## WD repeat-containing protein, putative (PF3D7_0321800), Plasmodium falciparum

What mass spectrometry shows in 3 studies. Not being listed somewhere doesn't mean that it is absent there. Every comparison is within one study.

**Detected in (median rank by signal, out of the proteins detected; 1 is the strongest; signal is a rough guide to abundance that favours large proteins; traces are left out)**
cultured cells [no. 2300 of 3800 (2 studies, 2300 to 2400)]
asexual blood stage (Plasmodium falciparum with Homo sapiens) [no. 3100 of 5900 (1 study)]
gametocytes [no. 2700 of 4300 (1 study)]

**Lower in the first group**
rapamycin-induced RBX1 knockout vs DMSO, harvested at 44 h — asexual blood-stage Plasmodium falciparum 3D7 RBX1-HA DiCre parasites — 1.5-fold (n=5)